# Helicobacter pylori fcl – GDP-L-fucose synthase [Q9ZN21]

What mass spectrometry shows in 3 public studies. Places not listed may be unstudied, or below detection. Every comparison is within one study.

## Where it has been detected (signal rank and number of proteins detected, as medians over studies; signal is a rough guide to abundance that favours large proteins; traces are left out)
cultured cells	no. 320 of 1100 (3 studies, 260 to 910)

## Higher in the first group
trypsin shaving vs no trypsin, 20 min, unfixed cells, in shaving supernatant of live Helicobacter pylori strain J99 cells: 1.8x (n=4)
trypsin shaving vs no trypsin, 30 min, unfixed cells, in shaving supernatant of live Helicobacter pylori strain J99 cells: 2x (n=4)